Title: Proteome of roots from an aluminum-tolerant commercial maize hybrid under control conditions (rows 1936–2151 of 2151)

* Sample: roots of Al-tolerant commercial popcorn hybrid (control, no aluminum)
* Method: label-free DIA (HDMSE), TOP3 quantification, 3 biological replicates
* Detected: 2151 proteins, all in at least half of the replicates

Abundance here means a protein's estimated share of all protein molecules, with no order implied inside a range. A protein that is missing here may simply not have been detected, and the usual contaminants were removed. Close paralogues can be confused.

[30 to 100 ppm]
1-aminocyclopropane-1-carboxylate oxidase 1 (ACO35); Endochitinase B (CHIB); Coatomer subunit zeta-1 (copz1); Phosphoinositide phospholipase C (LOC100136827); Subtilisin-like protease SBT1.8 (LOC100191879); Glycosyltransferase (LOC100191917); Glycerol-3-phosphate dehydrogenase (LOC100191950); ADP-ribosylation factor (LOC100192068); DUF6817 domain-containing protein (LOC100193035); 40S ribosomal protein S3-1 (LOC100194112); Xylose isomerase (LOC100194385); Ras-related protein RABA2c (LOC100216670).
Peroxidase (LOC100216881); Putative carboxylesterase 2 (LOC100272258); Soluble inorganic pyrophosphatase 1 (LOC100272302); Aldose 1-epimerase (LOC100272618); Eukaryotic translation initiation factor 3 subunit D (LOC100273610); Pentatricopeptide (PPR) repeat protein-like (LOC100274074); Outer membrane OMP85 family protein (LOC100274105); Putative proteasome inhibitor (LOC100276561); Osmotin-like protein OSM34 (LOC100276695); Vacuolar protein sorting-associated protein 35B (LOC100279276); GLABRA2 expression modulator (LOC100279424); Spermidine hydroxycinnamoyl transferase (LOC100279982).
Pectinesterase (LOC100280285); Alpha/beta-Hydrolases superfamily protein (LOC100280362); AAA-ATPase ASD mitochondrial (LOC100281734); (+)-neomenthol dehydrogenase (LOC100282122); Glycylpeptide N-tetradecanoyltransferase (LOC100282444); Nascent polypeptide-associated complex subunit beta (LOC100282781); Membrane steroid-binding protein 1 (LOC100282951); Pyridoxal kinase (LOC100283562); Guanosine nucleotide diphosphate dissociation inhibitor (LOC100283772); Erwinia induced protein 1 (LOC100283804); Stem 28 kDa glycoprotein (LOC100284565); 40S ribosomal protein S16 (LOC100284613).
Serine carboxypeptidase 1 (LOC100284785); DNA-damage-repair/toleration protein DRT102 (LOC100284806); Haloacid dehalogenase-like hydrolase (HAD) superfamily protein (LOC100381841); Polypyrimidine tract-binding protein homolog 3 (LOC100383343); Eukaryotic translation initiation factor 3 subunit D (LOC100383775); Protein EXORDIUM (LOC100383991); Trehalose-6-phosphate synthase13 (LOC100501482); Hsp70-Hsp90 organizing protein 3 (LOC100501647); Aspartyl protease family protein 2 (LOC100501808); DPP6 N-terminal domain-like protein (LOC103625729); Cytochrome b5 (LOC103627487); Ras-related protein RABD1 (LOC103629287).
Ubiquitin3 (LOC103629697); Putative carboxylesterase 15 (LOC103634834); Methylesterase 3 (LOC103635265); AP-4 complex subunit epsilon (LOC103636362); AAA-ATPase ASD mitochondrial (LOC103639115); Flavone 3'-O-methyltransferase 1 (LOC103640406); rRNA N-glycosidase (LOC103644149); AAA-ATPase ASD mitochondrial (LOC103648227); 14-3-3-like protein GF14 omega (LOC103649247); Glycosyltransferase (LOC103649679); Beta-glucosidase 17 (LOC103650331); Sucrose synthase (LOC103654087).
Protein AUXIN RESPONSE 4 (LOC103654385); Glutathione S-transferase (LOC541830); Glutathione transferase18 (LOC541833); Vacuolar H+-translocating inorganic pyrophosphatase (LOC542328); Superoxide dismutase (LOC542764); Anthranilate synthase alpha subunit 2 chloroplastic (LOC606722); Phenylalanine ammonia-lyase (PAL); Prohibitin (PHB1); Thiamine thiazole synthase 1, chloroplastic (THI1-1); 6,7-dimethyl-8-ribityllumazine synthase (ZEAMMB73_Zm00001d002034); Uncharacterized protein (ZEAMMB73_Zm00001d002325); Peroxidase 12 (ZEAMMB73_Zm00001d002902).
Isocitrate dehydrogenase (ZEAMMB73_Zm00001d003083); Amine oxidase (ZEAMMB73_Zm00001d003309); IBB domain-containing protein (ZEAMMB73_Zm00001d004115); Lecithin-cholesterol acyltransferase-like 1 (ZEAMMB73_Zm00001d005378); Lecithin-cholesterol acyltransferase-like 1 (ZEAMMB73_Zm00001d005383); Proteasome subunit beta type (ZEAMMB73_Zm00001d006125); Villin-4 (ZEAMMB73_Zm00001d006533); Polygalacturonase inhibitor 1 (ZEAMMB73_Zm00001d006623); Pentatricopeptide repeat-containing protein mitochondrial (ZEAMMB73_Zm00001d006769); GDSL esterase/lipase (ZEAMMB73_Zm00001d010451); RNA-binding (RRM/RBD/RNP motifs) family protein (ZEAMMB73_Zm00001d011885); Malic enzyme (ZEAMMB73_Zm00001d012764).
60S ribosomal protein L4-1 (ZEAMMB73_Zm00001d013076); Exportin-2 (ZEAMMB73_Zm00001d013417); Dynamin-related protein 1C (ZEAMMB73_Zm00001d013426); Proteasome subunit beta (ZEAMMB73_Zm00001d013505); Myb-like domain-containing protein (ZEAMMB73_Zm00001d013777); Peptide-N4-(N-acetyl-beta-glucosaminyl)asparagine amidase A protein (ZEAMMB73_Zm00001d013995); Phosphate transporter protein1 (ZEAMMB73_Zm00001d014116); H(+)-ATPase 5 (ZEAMMB73_Zm00001d014347); Xyloglucan endotransglucosylase/hydrolase (ZEAMMB73_Zm00001d014614); Leucine-rich repeat/extensin 2 (ZEAMMB73_Zm00001d015213); Acetylornithine deacetylase (ZEAMMB73_Zm00001d017676); Dynamin-2A (ZEAMMB73_Zm00001d017979).
Oxidoreductase zinc-binding dehydrogenase family protein (ZEAMMB73_Zm00001d018418); Ubiquitin carboxyl-terminal hydrolase 13 (ZEAMMB73_Zm00001d018859); Plasma membrane ATPase (ZEAMMB73_Zm00001d019062); Actin-7 (ZEAMMB73_Zm00001d019396); ABC transporter G family member 40 (ZEAMMB73_Zm00001d020134); Aconitate hydratase 3 mitochondrial (ZEAMMB73_Zm00001d020428); ATPase 4 plasma membrane-type (ZEAMMB73_Zm00001d021000); Imidazole glycerol phosphate synthase hisHF chloroplastic (ZEAMMB73_Zm00001d021292); Sodium/hydrogen exchanger 2 (ZEAMMB73_Zm00001d021844); Stress-induced protein1 (ZEAMMB73_Zm00001d021901); Phospho-2-dehydro-3-deoxyheptonate aldolase (ZEAMMB73_Zm00001d022181); Hydroxyproline-rich glycoprotein family protein (ZEAMMB73_Zm00001d022421).
Putative histone-arginine methyltransferase 1.4 (ZEAMMB73_Zm00001d022469); 26S proteasome regulatory subunit 4 homolog A (ZEAMMB73_Zm00001d022573); Phospholipase D11 (ZEAMMB73_Zm00001d022594); Protein RAE1 (ZEAMMB73_Zm00001d024158); Tyrosyl-tRNA synthetase (ZEAMMB73_Zm00001d024624); Peroxidase (ZEAMMB73_Zm00001d024753); NADPH--cytochrome P450 reductase (ZEAMMB73_Zm00001d026483); Omega-amidase chloroplastic (ZEAMMB73_Zm00001d027876); Beta-galactosidase (ZEAMMB73_Zm00001d028474); Eukaryotic translation initiation factor 2 subunit alpha (ZEAMMB73_Zm00001d028782); Xanthine dehydrogenase 1 (ZEAMMB73_Zm00001d029626); Triosephosphate isomerase cytosolic (ZEAMMB73_Zm00001d030216).
Putative ribose-5-phosphate isomerase 2 (ZEAMMB73_Zm00001d030701); Putative L-gulonolactone oxidase 6 (ZEAMMB73_Zm00001d030877); Chaperone protein dnaJ 10 (ZEAMMB73_Zm00001d031490); Calcium-transporting ATPase (ZEAMMB73_Zm00001d031543); Ras-related protein RABA6a (ZEAMMB73_Zm00001d031562); Purple acid phosphatase (ZEAMMB73_Zm00001d031657); Gibberellin receptor GID1L2 (ZEAMMB73_Zm00001d031805); Dihydrolipoamide acetyltransferase component of pyruvate dehydrogenase complex (ZEAMMB73_Zm00001d034531); Protein transport protein Sec61 subunit beta (ZEAMMB73_Zm00001d035610); Aldo/keto reductase AKR1 (ZEAMMB73_Zm00001d036024); Putative phosphoglucomutase cytoplasmic 1 (ZEAMMB73_Zm00001d036664); Putative phosphoglucomutase cytoplasmic 1 (ZEAMMB73_Zm00001d036666).
26S protease regulatory subunit 6A homolog A (ZEAMMB73_Zm00001d037481); Vesicle-associated membrane protein 711 (ZEAMMB73_Zm00001d037483); GDSL esterase/lipase (ZEAMMB73_Zm00001d037609); Phospholipase D (ZEAMMB73_Zm00001d037643); Succinate--CoA ligase (ZEAMMB73_Zm00001d037731); D-amino-acid transaminase chloroplastic (ZEAMMB73_Zm00001d039264); Helicase protein MOM1 (ZEAMMB73_Zm00001d039940); Actin-interacting protein 1-2 (ZEAMMB73_Zm00001d040038); Pyrophosphate-energized vacuolar membrane proton pump 1 (ZEAMMB73_Zm00001d041315); Golgin candidate 6 (ZEAMMB73_Zm00001d041693); 2-oxoglutarate (2OG) and Fe(II)-dependent oxygenase superfamily protein (ZEAMMB73_Zm00001d042192); Mitochondrial import receptor subunit TOM20-4 (ZEAMMB73_Zm00001d042329).
Coatomer subunit beta'-3 (ZEAMMB73_Zm00001d045379); 40S ribosomal protein S4-3 (ZEAMMB73_Zm00001d045775); Formate dehydrogenase chloroplastic/mitochondrial (ZEAMMB73_Zm00001d045965); Isocitrate dehydrogenase (ZEAMMB73_Zm00001d046262); Fructose-bisphosphate aldolase 7 cytosolic (ZEAMMB73_Zm00001d046553); ATPase 8 plasma membrane-type (ZEAMMB73_Zm00001d046560); Myosin heavy chain-related protein (ZEAMMB73_Zm00001d047153); Alpha-N-acetylglucosaminidase (ZEAMMB73_Zm00001d047455); Omega-amidase chloroplastic (ZEAMMB73_Zm00001d048292); Cell growth defect factor 2 (ZEAMMB73_Zm00001d048458); Heat shock protein 90-5 chloroplastic (ZEAMMB73_Zm00001d052809); 60S ribosomal protein L11 (ZEAMMB73_Zm00001d052991).
Proteasome subunit alpha type (ZEAMMB73_Zm00001d053217); T-complex protein 1 subunit gamma (ZEAMMB73_Zm00001d053553).

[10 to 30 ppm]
Eukaryotic translation initiation factor 5A (LOC100192991); Chaperone protein dnaJ 3 (LOC100216704); Carbonic anhydrase1 (LOC100275493); Peroxidase (LOC100280077); Glutamyl-tRNA synthetase, cytoplasmic (LOC100281059); Mitochondrial chaperone BCS1 (LOC100281434); 60S ribosomal protein L9 (LOC100283325); Expp1 protein (LOC100283623); ATP-dependent Clp protease proteolytic subunit (LOC100284211); Zinc finger (C3HC4-type RING finger) family protein (LOC100284967); Pectinesterase 31 (LOC100284984); Bundle sheath strands specific1 (LOC100285704); 40S ribosomal protein S14 (LOC100286294); Bifunctional dTDP-4-dehydrorhamnose 35-epimerase/dTDP-4-dehydrorhamnose reductase (LOC100286359); Putative FAD-binding Berberine family protein (LOC103629835); 23-bisphosphoglycerate-independent phosphoglycerate mutase 1 (LOC103634611); Aldehyde dehydrogenase family 7 member B4 (LOC103646581); Dirigent protein (LOC103646993); Glutathione transferase11 (LOC541829); Serine--tRNA ligase cytoplasmic (LOC541989); Alpha-amylase/trypsin inhibitor (P13867); Protein disulfide isomerase (PDIL2-3); Small ribosomal subunit protein eS4 (RPS4); Protein TERMINAL FLOWER 1 (ZCN5); ATP/GTP binding protein (ZEAMMB73_Zm00001d003220); Heteroglycan glucosidase 1 (ZEAMMB73_Zm00001d005453); Alpha-L-arabinofuranosidase 1 (ZEAMMB73_Zm00001d007195); Ubiquitin carboxyl-terminal hydrolase (ZEAMMB73_Zm00001d007904); Urease (ZEAMMB73_Zm00001d007945).
Actin-7 (ZEAMMB73_Zm00001d008746); Basic endochitinase A (ZEAMMB73_Zm00001d009936); Pyruvate, phosphate dikinase (ZEAMMB73_Zm00001d010321); Translocase of chloroplast 159 chloroplastic (ZEAMMB73_Zm00001d010852); Putative cytochrome P450 superfamily protein (ZEAMMB73_Zm00001d011419); Succinate-semialdehyde dehydrogenase mitochondrial (ZEAMMB73_Zm00001d015406); L-Aspartase-like family protein (ZEAMMB73_Zm00001d017520); Pyrophosphate-energized vacuolar membrane proton pump 1 (ZEAMMB73_Zm00001d021760); 40S ribosomal protein S6-1 (ZEAMMB73_Zm00001d022310); Ubiquitin carboxyl-terminal hydrolase 13 (ZEAMMB73_Zm00001d023640); E3 ubiquitin-protein ligase UPL1 (ZEAMMB73_Zm00001d023795); Zinc finger (C3HC4-type RING finger) family protein (ZEAMMB73_Zm00001d024014); BR-signaling kinase 3 (ZEAMMB73_Zm00001d026653); Triosephosphate isomerase cytosolic (ZEAMMB73_Zm00001d029307); NAD(P)H-hydrate epimerase (ZEAMMB73_Zm00001d030533); Phospholipase A1-IIgamma (ZEAMMB73_Zm00001d035640); Putative ribosomal protein S4 (RPS4A) family protein (ZEAMMB73_Zm00001d035647); Succinate--CoA ligase (ZEAMMB73_Zm00001d037006); Oxysterol-binding protein-related protein 3B (ZEAMMB73_Zm00001d037837); Cytochrome P450 family 72 subfamily A polypeptide 8 (ZEAMMB73_Zm00001d044156); Purple acid phosphatase (ZEAMMB73_Zm00001d048090); AAA-type ATPase family protein (ZEAMMB73_Zm00001d048689); Uncharacterized protein (ZEAMMB73_Zm00001d050883); Glycosyl hydrolase family protein (ZEAMMB73_Zm00001d053982).

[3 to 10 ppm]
Cytochrome P450 84A1 (LOC103632819); Aspartic proteinase A1 (ZEAMMB73_Zm00001d015428); Ribonucleoside-diphosphate reductase (ZEAMMB73_Zm00001d036322); 40S ribosomal protein S8 (ZEAMMB73_Zm00001d041457).

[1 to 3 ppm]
Tubulin beta-2 chain (ZEAMMB73_Zm00001d040508).